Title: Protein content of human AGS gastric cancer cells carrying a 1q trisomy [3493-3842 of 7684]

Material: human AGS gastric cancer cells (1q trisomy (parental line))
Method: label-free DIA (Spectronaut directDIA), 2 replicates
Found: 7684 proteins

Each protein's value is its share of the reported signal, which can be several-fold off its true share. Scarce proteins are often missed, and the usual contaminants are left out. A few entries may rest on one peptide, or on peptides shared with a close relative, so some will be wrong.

rank	gene	accession	description	share (ppm)
3493	APOO	Q9BUR5	MICOS complex subunit MIC26	35
3494	TARS2	Q9BW92	Threonine--tRNA ligase, mitochondrial	35
3495	ELF3	P78545	ETS-related transcription factor Elf-3	35
3496	POF1B	Q8WVV4	Protein POF1B	35
3497	PHF14	O94880	PHD finger protein 14	35
3498	IFIT1	P09914	Antiviral innate immune response effector IFIT1	35
3499	ORC2	Q13416	Origin recognition complex subunit 2	35
3500	KIF4A	O95239	Chromosome-associated kinesin KIF4A	35
3501	ESRP2	Q9H6T0	Epithelial splicing regulatory protein 2	35
3502	LDLR	P01130	Low-density lipoprotein receptor	35
3503	ICMT	O60725	Protein-S-isoprenylcysteine O-methyltransferase	35
3504	SMARCC2	Q8TAQ2	SWI/SNF complex subunit SMARCC2	35
3505	RWDD4	Q6NW29	RWD domain-containing protein 4	35
3506	ELP3	Q9H9T3	Elongator complex protein 3	35
3507	ATG9A	Q7Z3C6	Autophagy-related protein 9A	35
3508	PIEZO1	Q92508	Piezo-type mechanosensitive ion channel component 1	35
3509	MTOR	P42345	Serine/threonine-protein kinase mTOR	35
3510	LSM14B	Q9BX40	Protein LSM14 homolog B	35
3511	CLN5	O75503	Bis(monoacylglycero)phosphate synthase CLN5	35
3512	PCCB	P05166	Propionyl-CoA carboxylase beta chain, mitochondrial	35
3513	FNTB	P49356	Protein farnesyltransferase subunit beta	35
3514	PBRM1	Q86U86	Protein polybromo-1	35
3515	CLASP2	O75122	CLIP-associating protein 2	35
3516	TM7SF3	Q9NS93	Transmembrane 7 superfamily member 3	35
3517	STRN	O43815	Striatin	35
3518	SMNDC1	O75940	Survival of motor neuron-related-splicing factor 30	35
3519	CHD1L	Q86WJ1	Chromodomain-helicase-DNA-binding protein 1-like	35
3520	POLR1B	Q9H9Y6	DNA-directed RNA polymerase I subunit RPA2	35
3521	FMR1	Q06787	Fragile X messenger ribonucleoprotein 1	35
3522	SIN3A	Q96ST3	Paired amphipathic helix protein Sin3a	35
3523	PBDC1	Q9BVG4	Protein PBDC1	35
3524	STRBP	Q96SI9	Spermatid perinuclear RNA-binding protein	35
3525	COA4	Q9NYJ1	Cytochrome c oxidase assembly factor 4 homolog, mitochondrial	35
3526	MPG	P29372	DNA-3-methyladenine glycosylase	35
3527	METTL3	Q86U44	N(6)-adenosine-methyltransferase catalytic subunit METTL3	35
3528	UBE4B	O95155	Ubiquitin conjugation factor E4 B	34
3529	SUMF1	Q8NBK3	Formylglycine-generating enzyme	34
3530	ATG16L1	Q676U5	Autophagy-related protein 16-1	34
3531	TRIP13	Q15645	Pachytene checkpoint protein 2 homolog	34
3532	PAXX	Q9BUH6	Protein PAXX	34
3533	CRELD2	Q6UXH1	Protein disulfide isomerase CRELD2	34
3534	PPP3R1	P63098	Calcineurin subunit B type 1	34
3535	HIKESHI	Q53FT3	Protein Hikeshi	34
3536	POLR2H	P52434	DNA-directed RNA polymerases I, II, and III subunit RPABC3	34
3537	DHX29	Q7Z478	ATP-dependent RNA helicase DHX29	34
3538	SIAE	Q9HAT2	Sialate O-acetylesterase	34
3539	ANK3	Q12955	Ankyrin-3	34
3540	NADK2	Q4G0N4	NAD kinase 2, mitochondrial	34
3541	HYPK	Q9NX55	Huntingtin-interacting protein K	34
3542	ASPH	Q12797	Aspartyl/asparaginyl beta-hydroxylase	34
3543	NXT2/NXT1	Q9NPJ8	NTF2-related export protein 2	34
3544	SLC30A1	Q9Y6M5	Proton-coupled zinc antiporter SLC30A1	34
3545	SRA1	Q9HD15	Steroid receptor RNA activator 1	34
3546	SMIM20	Q8N5G0	Small integral membrane protein 20	34
3547	LGALSL	Q3ZCW2	Galectin-related protein	34
3548	PANK4	Q9NVE7	4'-phosphopantetheine phosphatase	34
3549	BMI1	P35226	Polycomb complex protein BMI-1	34
3550	HMGN1	P05114	Non-histone chromosomal protein HMG-14	34
3551	TMEM30A	Q9NV96	Cell cycle control protein 50A	34
3552	RNF2	Q99496	E3 ubiquitin-protein ligase RING2	34
3553	GLTP	Q9NZD2	Glycolipid transfer protein	34
3554	JMJD6	Q6NYC1	Bifunctional arginine demethylase and lysyl-hydroxylase JMJD6	34
3555	TBRG4	Q969Z0	FAST kinase domain-containing protein 4	34
3556	CCDC86	Q9H6F5	Coiled-coil domain-containing protein 86	34
3557	KHNYN	O15037	Protein KHNYN	34
3558	ITCH	Q96J02	E3 ubiquitin-protein ligase Itchy homolog	34
3559	LAMTOR5	O43504	Ragulator complex protein LAMTOR5	34
3560	UPF2	Q9HAU5	Regulator of nonsense transcripts 2	34
3561	PYCR3	Q53H96	Pyrroline-5-carboxylate reductase 3	34
3562	LTN1	O94822	E3 ubiquitin-protein ligase listerin	34
3563	MRPL35	Q9NZE8	Large ribosomal subunit protein bL35m	34
3564	JUND	P17535	Transcription factor JunD	34
3565	SUCLG2	Q96I99	Succinate--CoA ligase [GDP-forming] subunit beta, mitochondrial	34
3566	ANAPC7	Q9UJX3	Anaphase-promoting complex subunit 7	34
3567	POGLUT3	Q7Z4H8	Protein O-glucosyltransferase 3	34
3568	COMMD9	Q9P000	COMM domain-containing protein 9	34
3569	BMS1	Q14692	Ribosome biogenesis protein BMS1 homolog	34
3570	CANT1	Q8WVQ1	Soluble calcium-activated nucleotidase 1	34
3571	PRKCZ	Q05513	Protein kinase C zeta type	34
3572	TOR4A	Q9NXH8	Torsin-4A	34
3573	UNC13D	Q70J99	Protein unc-13 homolog D	34
3574	KIN	O60870	DNA/RNA-binding protein KIN17	34
3575	TMTC3	Q6ZXV5	Protein O-mannosyl-transferase TMTC3	34
3576	TSEN15	Q8WW01	tRNA-splicing endonuclease subunit Sen15	34
3577	GPC1	P35052	Glypican-1	34
3578	C11orf68	Q9H3H3	UPF0696 protein C11orf68	34
3579	DHX34	Q14147	Probable ATP-dependent RNA helicase DHX34	34
3580	SIPA1L3	O60292	Signal-induced proliferation-associated 1-like protein 3	34
3581	TRRAP	Q9Y4A5	Transformation/transcription domain-associated protein	34
3582	PARP12	Q9H0J9	Protein mono-ADP-ribosyltransferase PARP12	34
3583	GOLGB1	Q14789	Golgin subfamily B member 1	34
3584	TRIM26	Q12899	Tripartite motif-containing protein 26	33
3585	PHF10	Q8WUB8	PHD finger protein 10	33
3586	PNPO	Q9NVS9	Pyridoxine-5'-phosphate oxidase	33
3587	GRIPAP1	Q4V328	GRIP1-associated protein 1	33
3588	MAD1L1	Q9Y6D9	Mitotic spindle assembly checkpoint protein MAD1	33
3589	ABHD12	Q8N2K0	Lysophosphatidylserine lipase ABHD12	33
3590	TST	Q16762	Thiosulfate sulfurtransferase	33
3591	PURB	Q96QR8	Transcriptional regulator protein Pur-beta	33
3592	WDR44	Q5JSH3	WD repeat-containing protein 44	33
3593	SPARC	P09486	SPARC	33
3594	PPP2R5A	Q15172	Serine/threonine-protein phosphatase 2A 56 kDa regulatory subunit alpha isoform	33
3595	UBE2L6	O14933	Ubiquitin/ISG15-conjugating enzyme E2 L6	33
3596	ZDHHC20	Q5W0Z9	Palmitoyltransferase ZDHHC20	33
3597	TTK	P33981	Dual specificity protein kinase TTK	33
3598	VPS53	Q5VIR6	Vacuolar protein sorting-associated protein 53 homolog	33
3599	BIRC6	Q9NR09	Dual E2 ubiquitin-conjugating enzyme/E3 ubiquitin-protein ligase BIRC6	33
3600	RPRD1A	Q96P16	Regulation of nuclear pre-mRNA domain-containing protein 1A	33
3601	MRGBP	Q9NV56	MRG/MORF4L-binding protein	33
3602	RRAS2	P62070	Ras-related protein R-Ras2	33
3603	VSNL1	P62760	Visinin-like protein 1	33
3604	MLF2	Q15773	Myeloid leukemia factor 2	33
3605	PTDSS1	P48651	Phosphatidylserine synthase 1	33
3606	TMEM192	Q8IY95	Transmembrane protein 192	33
3607	CHAF1B	Q13112	Chromatin assembly factor 1 subunit B	33
3608	PKN1	Q16512	Serine/threonine-protein kinase N1	33
3609	FHOD1	Q9Y613	FH1/FH2 domain-containing protein 1	33
3610	BPHL	Q86WA6	Serine hydrolase BPHL	33
3611	ARRDC1	Q8N5I2	Arrestin domain-containing protein 1	33
3612	NCK2	O43639	Cytoplasmic protein NCK2	33
3613	COIL	P38432	Coilin	33
3614	KIF1C	O43896	Kinesin-like protein KIF1C	33
3615	IPO8	O15397	Importin-8	33
3616	LRRC58	Q96CX6	Leucine-rich repeat-containing protein 58	33
3617	WDR4	P57081	tRNA (guanine-N(7)-)-methyltransferase non-catalytic subunit WDR4	33
3618	EHHADH	Q08426	Peroxisomal bifunctional enzyme	33
3619	PM20D2	Q8IYS1	Xaa-Arg dipeptidase	33
3620	PARP14	Q460N5	Protein mono-ADP-ribosyltransferase PARP14	33
3621	ACSF2	Q96CM8	Medium-chain acyl-CoA ligase ACSF2, mitochondrial	33
3622	PYGL	P06737	Glycogen phosphorylase, liver form	33
3623	RBM19	Q9Y4C8	Probable RNA-binding protein 19	33
3624	TFIP11	Q9UBB9	Tuftelin-interacting protein 11	33
3625	NCDN	Q9UBB6	Neurochondrin	33
3626	KEAP1	Q14145	Kelch-like ECH-associated protein 1	33
3627	ZBTB25	P24278	Zinc finger and BTB domain-containing protein 25	33
3628	ALG2	Q9H553	Alpha-1,3/1,6-mannosyltransferase ALG2	33
3629	TTC4	O95801	Tetratricopeptide repeat protein 4	33
3630	CASP2	P42575	Caspase-2	33
3631	MT-CO3	P00414	Cytochrome c oxidase subunit 3	33
3632	H2AX	P16104	Histone H2AX	33
3633	BCL2L1	Q07817	Bcl-2-like protein 1	33
3634	RNF181	Q9P0P0	E3 ubiquitin-protein ligase RNF181	33
3635	USP13	Q92995	Ubiquitin carboxyl-terminal hydrolase 13	33
3636	RPS6KA3	P51812	Ribosomal protein S6 kinase alpha-3	33
3637	TOM1L1	O75674	TOM1-like protein 1	33
3638	SLC39A10	Q9ULF5	Zinc transporter ZIP10	33
3639	AGA	P20933	N(4)-(beta-N-acetylglucosaminyl)-L-asparaginase	32
3640	ERF	P50548	ETS domain-containing transcription factor ERF	32
3641	MRPL48	Q96GC5	Large ribosomal subunit protein mL48	32
3642	NAA40	Q86UY6	N-alpha-acetyltransferase 40	32
3643	GGA3	Q9NZ52	ADP-ribosylation factor-binding protein GGA3	32
3644	STARD7	Q9NQZ5	StAR-related lipid transfer protein 7, mitochondrial	32
3645	BOD1	Q96IK1	Biorientation of chromosomes in cell division protein 1	32
3646	ALKBH6	Q3KRA9	Probable RNA/DNA demethylase ALKBH6	32
3647	PAAF1	Q9BRP4	Proteasomal ATPase-associated factor 1	32
3648	COX7B	P24311	Cytochrome c oxidase subunit 7B, mitochondrial	32
3649	ANXA6	P08133	Annexin A6	32
3650	SPINT1	O43278	Kunitz-type protease inhibitor 1	32
3651	TPRKB	Q9Y3C4	EKC/KEOPS complex subunit TPRKB	32
3652	MRPS30	Q9NP92	Large ribosomal subunit protein mL65	32
3653	MFGE8	Q08431	Lactadherin	32
3654	UBE2B	P63146	Ubiquitin-conjugating enzyme E2 B	32
3655	TTI1	O43156	TELO2-interacting protein 1 homolog	32
3656	FLRT3	Q9NZU0	Leucine-rich repeat transmembrane protein FLRT3	32
3657	DHRS1	Q96LJ7	Dehydrogenase/reductase SDR family member 1	32
3658	CCNB1	P14635	G2/mitotic-specific cyclin-B1	32
3659	MRPS15	P82914	Small ribosomal subunit protein uS15m	32
3660	SPATS2	Q86XZ4	Spermatogenesis-associated serine-rich protein 2	32
3661	SHPK	Q9UHJ6	Sedoheptulokinase	32
3662	HSBP1	O75506	Heat shock factor-binding protein 1	32
3663	IREB2	P48200	Iron-responsive element-binding protein 2	32
3664	DCT	P40126	L-dopachrome tautomerase	32
3665	DPF2	Q92785	Zinc finger protein ubi-d4	32
3666	UQCC2	Q9BRT2	Ubiquinol-cytochrome c reductase complex assembly factor 2	32
3667	RPRD2	Q5VT52	Regulation of nuclear pre-mRNA domain-containing protein 2	32
3668	ACTN2	P35609	Alpha-actinin-2	32
3669	THG1L	Q9NWX6	Probable tRNA(His) guanylyltransferase	32
3670	IFRD2	Q12894	Interferon-related developmental regulator 2	32
3671	AGTRAP	Q6RW13	Type-1 angiotensin II receptor-associated protein	32
3672	RAMAC	Q9BTL3	RNA guanine-N7 methyltransferase activating subunit	32
3673	TDRD3	Q9H7E2	Tudor domain-containing protein 3	32
3674	CLPP	Q16740	ATP-dependent Clp protease proteolytic subunit, mitochondrial	32
3675	ARHGEF16	Q5VV41	Rho guanine nucleotide exchange factor 16	32
3676	PANK3	Q9H999	Pantothenate kinase 3	32
3677	MRPL57	Q9BQC6	Large ribosomal subunit protein mL63	32
3678	CTTNBP2NL	Q9P2B4	CTTNBP2 N-terminal-like protein	32
3679	L1CAM	P32004	Neural cell adhesion molecule L1	32
3680	DCUN1D3	Q8IWE4	DCN1-like protein 3	32
3681	ATP6AP2	O75787	Renin receptor	32
3682	MEAK7	Q6P9B6	MTOR-associated protein MEAK7	32
3683	NCK1	P16333	SH2/SH3 adapter protein NCK1	32
3684	GRAMD1A	Q96CP6	Protein Aster-A	32
3685	TRMT1	Q9NXH9	tRNA (guanine(26)-N(2))-dimethyltransferase	32
3686	TBC1D9B	Q66K14	TBC1 domain family member 9B	32
3687	NCOA5	Q9HCD5	Nuclear receptor coactivator 5	32
3688	TMUB1	Q9BVT8	Transmembrane and ubiquitin-like domain-containing protein 1	32
3689	PLA2G15	Q8NCC3	Lysosomal phospholipase A and acyltransferase	32
3690	LMAN2L	Q9H0V9	VIP36-like protein	32
3691	ZNF622	Q969S3	Cytoplasmic 60S subunit biogenesis factor ZNF622	32
3692	LUM	P51884	Lumican	32
3693	MGME1	Q9BQP7	Mitochondrial genome maintenance exonuclease 1	32
3694	NUB1	Q9Y5A7	NEDD8 ultimate buster 1	32
3695	IQGAP3	Q86VI3	Ras GTPase-activating-like protein IQGAP3	32
3696	MAGED2	Q9UNF1	Melanoma-associated antigen D2	32
3697	WTAP	Q15007	Pre-mRNA-splicing regulator WTAP	32
3698	GPAA1	O43292	GPI-anchor transamidase component GPAA1	32
3699	TSPYL1	Q9H0U9	Testis-specific Y-encoded-like protein 1	32
3700	WASHC4	Q2M389	WASH complex subunit 4	32
3701	MRFAP1	Q9Y605	MORF4 family-associated protein 1	32
3702	SPTBN2	O15020	Spectrin beta chain, non-erythrocytic 2	32
3703	PYGM	P11217	Glycogen phosphorylase, muscle form	31
3704	ALAD	P13716	Delta-aminolevulinic acid dehydratase	31
3705	RBFOX2	O43251	RNA binding protein fox-1 homolog 2	31
3706	EED	O75530	Polycomb protein EED	31
3707	CSPG4	Q6UVK1	Chondroitin sulfate proteoglycan 4	31
3708	SORBS3	O60504	Vinexin	31
3709	GNL3L	Q9NVN8	Guanine nucleotide-binding protein-like 3-like protein	31
3710	DIAPH3	Q9NSV4	Protein diaphanous homolog 3	31
3711	RRAGA	Q7L523	Ras-related GTP-binding protein A	31
3712	MAPK9	P45984	Mitogen-activated protein kinase 9	31
3713	S100A2	P29034	Protein S100-A2	31
3714	CDKN2AIP	Q9NXV6	CDKN2A-interacting protein	31
3715	XRCC4	Q13426	DNA repair protein XRCC4	31
3716	ESRP1	Q6NXG1	Epithelial splicing regulatory protein 1	31
3717	MCAT	Q8IVS2	Malonyl-CoA-acyl carrier protein transacylase, mitochondrial	31
3718	PSEN1	P49768	Presenilin-1	31
3719	YTHDC2	Q9H6S0	3'-5' RNA helicase YTHDC2	31
3720	PPP1R9B	Q96SB3	Neurabin-2	31
3721	MGAT1	P26572	Alpha-1,3-mannosyl-glycoprotein 2-beta-N-acetylglucosaminyltransferase	31
3722	SNRPF	P62306	Small nuclear ribonucleoprotein F	31
3723	PTGR1	Q14914	Prostaglandin reductase 1	31
3724	PCCA	P05165	Propionyl-CoA carboxylase alpha chain, mitochondrial	31
3725	MSRB2	Q9Y3D2	Methionine-R-sulfoxide reductase B2, mitochondrial	31
3726	XIAP	P98170	E3 ubiquitin-protein ligase XIAP	31
3727	PYCR1	P32322	Pyrroline-5-carboxylate reductase 1, mitochondrial	31
3728	RRAGC	Q9HB90	Ras-related GTP-binding protein C	31
3729	CBL	P22681	E3 ubiquitin-protein ligase CBL	31
3730	CADM4	Q8NFZ8	Cell adhesion molecule 4	31
3731	REXO4	Q9GZR2	RNA exonuclease 4	31
3732	LACTB	P83111	Serine beta-lactamase-like protein LACTB, mitochondrial	31
3733	CLCC1	Q96S66	Chloride channel CLIC-like protein 1	31
3734	RIF1	Q5UIP0	Telomere-associated protein RIF1	31
3735	WDR55	Q9H6Y2	WD repeat-containing protein 55	31
3736	NFYC	Q13952	Nuclear transcription factor Y subunit gamma	31
3737	DDI2	Q5TDH0	Protein DDI1 homolog 2	31
3738	ITPRID2	P28290	Protein ITPRID2	31
3739	DCTN5	Q9BTE1	Dynactin subunit 5	31
3740	REEP6	Q96HR9	Receptor expression-enhancing protein 6	31
3741	ECD	O95905	Protein ecdysoneless homolog	31
3742	COMMD6	Q7Z4G1	COMM domain-containing protein 6	31
3743	SLBP	Q14493	Histone RNA hairpin-binding protein	31
3744	POM121C	A8CG34	Nuclear envelope pore membrane protein POM 121C	31
3745	LEMD3	Q9Y2U8	Inner nuclear membrane protein Man1	31
3746	ABHD4	Q8TB40	(Lyso)-N-acylphosphatidylethanolamine lipase	31
3747	TUBB2B	Q9BVA1	Tubulin beta-2B chain	31
3748	CDKN1A	P38936	Cyclin-dependent kinase inhibitor 1	31
3749	SURF1	Q15526	Surfeit locus protein 1	31
3750	RIMOC1	A6NDU8	RAB7A-interacting MON1-CCZ1 complex subunit 1	31
3751	LIN7A	O14910	Protein lin-7 homolog A	31
3752	MDP1	Q86V88	Magnesium-dependent phosphatase 1	31
3753	RAB23	Q9ULC3	Ras-related protein Rab-23	31
3754	MACROH2A2	Q9P0M6	Core histone macro-H2A.2	31
3755	POLR2G	P62487	DNA-directed RNA polymerase II subunit RPB7	31
3756	PEDS1	A5PLL7	Plasmanylethanolamine desaturase 1	31
3757	DOCK10	Q96BY6	Dedicator of cytokinesis protein 10	31
3758	PCBP3	P57721	Poly(rC)-binding protein 3	31
3759	ASH2L	Q9UBL3	Set1/Ash2 histone methyltransferase complex subunit ASH2	31
3760	DAB2	P98082	Disabled homolog 2	31
3761	NDUFB7	P17568	NADH dehydrogenase [ubiquinone] 1 beta subcomplex subunit 7	31
3762	NDUFA6	P56556	NADH dehydrogenase [ubiquinone] 1 alpha subcomplex subunit 6	31
3763	CHEK1	O14757	Serine/threonine-protein kinase Chk1	31
3764	ARMC6	Q6NXE6	Armadillo repeat-containing protein 6	31
3765	CPT2	P23786	Carnitine O-palmitoyltransferase 2, mitochondrial	31
3766	STAG2	Q8N3U4	Cohesin subunit SA-2	31
3767	FBXO7	Q9Y3I1	F-box only protein 7	31
3768	CCN1	O00622	CCN family member 1	30
3769	SMARCD2	Q92925	SWI/SNF-related matrix-associated actin-dependent regulator of chromatin subfamily D member 2	30
3770	ISY1	Q9ULR0	Pre-mRNA-splicing factor ISY1 homolog	30
3771	TACO1	Q9BSH4	Translational activator of cytochrome c oxidase 1	30
3772	GPR155	Q7Z3F1	Lysosomal cholesterol signaling protein	30
3773	MFN1	Q8IWA4	Mitofusin-1	30
3774	DKK1	O94907	Dickkopf-related protein 1	30
3775	RNASEH2B	Q5TBB1	Ribonuclease H2 subunit B	30
3776	CRTAP	O75718	Cartilage-associated protein	30
3777	LIG3	P49916	DNA ligase 3	30
3778	FERMT2	Q96AC1	Fermitin family homolog 2	30
3779	KIF1B	O60333	Kinesin-like protein KIF1B	30
3780	VCPIP1	Q96JH7	Deubiquitinating protein VCPIP1	30
3781	URB1	O60287	Nucleolar pre-ribosomal-associated protein 1	30
3782	PRXL2B	Q8TBF2	Prostamide/prostaglandin F synthase	30
3783	GRK2	P25098	Beta-adrenergic receptor kinase 1	30
3784	ERBIN	Q96RT1	Erbin	30
3785	BSDC1	Q9NW68	BSD domain-containing protein 1	30
3786	ATP2A3	Q93084	Sarcoplasmic/endoplasmic reticulum calcium ATPase 3	30
3787	ARMC10	Q8N2F6	Armadillo repeat-containing protein 10	30
3788	FHIP2A	Q5W0V3	FHF complex subunit HOOK interacting protein 2A	30
3789	DERA	Q9Y315	Deoxyribose-phosphate aldolase	30
3790	NSDHL	Q15738	Sterol-4-alpha-carboxylate 3-dehydrogenase, decarboxylating	30
3791	DLGAP5	Q15398	Disks large-associated protein 5	30
3792	PARD3	Q8TEW0	Partitioning defective 3 homolog	30
3793	ZDHHC5	Q9C0B5	Palmitoyltransferase ZDHHC5	30
3794	SCO2	O43819	Protein SCO2 homolog, mitochondrial	30
3795	TAMM41	Q96BW9	Phosphatidate cytidylyltransferase, mitochondrial	30
3796	TMEM256	Q8N2U0	Transmembrane protein 256	30
3797	ZFYVE16	Q7Z3T8	Zinc finger FYVE domain-containing protein 16	30
3798	AURKB	Q96GD4	Aurora kinase B	30
3799	PLPP2	O43688	Phospholipid phosphatase 2	30
3800	MAP7	Q14244	Ensconsin	30
3801	TET1	Q8NFU7	Methylcytosine dioxygenase TET1	30
3802	CWC27	Q6UX04	Spliceosome-associated protein CWC27 homolog	30
3803	DDA1	Q9BW61	DET1- and DDB1-associated protein 1	30
3804	CLP1	Q92989	Polyribonucleotide 5'-hydroxyl-kinase Clp1	30
3805	DEGS1	O15121	Sphingolipid delta(4)-desaturase DES1	30
3806	OAS2	P29728	2'-5'-oligoadenylate synthase 2	30
3807	NARS2	Q96I59	Asparaginyl-tRNA synthetase	30
3808	ATXN7L3B	Q96GX2	Ataxin-7-like protein 3B	30
3809	CYP51A1	Q16850	Lanosterol 14-alpha demethylase	30
3810	CARMIL1	Q5VZK9	F-actin-uncapping protein LRRC16A	30
3811	CDCP1	Q9H5V8	CUB domain-containing protein 1	30
3812	ARMCX3	Q9UH62	Armadillo repeat-containing X-linked protein 3	30
3813	ASPSCR1	Q9BZE9	Tether containing UBX domain for GLUT4	30
3814	NGRN	Q9NPE2	Neugrin	30
3815	KLHDC4	Q8TBB5	Kelch domain-containing protein 4	30
3816	RNF126	Q9BV68	E3 ubiquitin-protein ligase RNF126	30
3817	RELCH	Q9P260	RAB11-binding protein RELCH	30
3818	TMEM230	Q96A57	Transmembrane protein 230	30
3819	BLOC1S3	Q6QNY0	Biogenesis of lysosome-related organelles complex 1 subunit 3	30
3820	TIMP1	P01033	Metalloproteinase inhibitor 1	30
3821	MALT1	Q9UDY8	Mucosa-associated lymphoid tissue lymphoma translocation protein 1	30
3822	RNF31	Q96EP0	E3 ubiquitin-protein ligase RNF31	30
3823	KCNJ8	Q15842	ATP-sensitive inward rectifier potassium channel 8	30
3824	CCDC93	Q567U6	Coiled-coil domain-containing protein 93	30
3825	SAP130	Q9H0E3	Histone deacetylase complex subunit SAP130	30
3826	PCDH7	O60245	Protocadherin-7	29
3827	WDR81	Q562E7	WD repeat-containing protein 81	29
3828	TUSC2	O75896	Tumor suppressor candidate 2	29
3829	KAT7	O95251	Histone acetyltransferase KAT7	29
3830	UTP20	O75691	Small subunit processome component 20 homolog	29
3831	CDK16	Q00536	Cyclin-dependent kinase 16	29
3832	RILPL1	Q5EBL4	RILP-like protein 1	29
3833	NFIA	Q12857	Nuclear factor 1 A-type	29
3834	AFM	P43652	Afamin	29
3835	RBMS1	P29558	RNA-binding motif, single-stranded-interacting protein 1	29
3836	PPIE	Q9UNP9	Peptidyl-prolyl cis-trans isomerase E	29
3837	AGO1	Q9UL18	Protein argonaute-1	29
3838	BRD3	Q15059	Bromodomain-containing protein 3	29
3839	MCL1	Q07820	Induced myeloid leukemia cell differentiation protein Mcl-1	29
3840	UACA	Q9BZF9	Uveal autoantigen with coiled-coil domains and ankyrin repeats	29
3841	WIPI2	Q9Y4P8	WD repeat domain phosphoinositide-interacting protein 2	29
3842	STAT2	P52630	Signal transducer and activator of transcription 2	29